## Danio rerio tmed8 – Protein TMED8 isoform X1

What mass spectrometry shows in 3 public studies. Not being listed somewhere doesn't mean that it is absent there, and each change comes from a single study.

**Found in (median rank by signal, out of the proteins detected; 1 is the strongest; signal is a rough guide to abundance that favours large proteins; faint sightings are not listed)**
* PAC2 cells | rank 3100 of 6400 (1 study)
* sperm | rank 2800 of 4700 (1 study)
* liver | rank 3100 of 5200 (1 study)